== Ixodes ricinus A0A0K8R3P5, Phosphoenolpyruvate carboxykinase (GTP) ==

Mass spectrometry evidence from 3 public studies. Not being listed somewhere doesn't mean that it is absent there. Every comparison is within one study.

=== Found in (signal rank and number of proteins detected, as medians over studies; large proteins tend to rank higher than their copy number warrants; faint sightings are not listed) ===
• midgut	rank 69 of 820 (3 studies, 64 to 160)

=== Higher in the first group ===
• fully fed vs unfed, in midgut of Ixodes ricinus nymphs: 1.9x (n=3)

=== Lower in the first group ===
• 4 days after detachment vs unfed, in midgut of adult female Ixodes ricinus ticks: 2.3x (n=3)
• 6 days after detachment vs unfed, in midgut of adult female Ixodes ricinus ticks: 2.9x (n=3)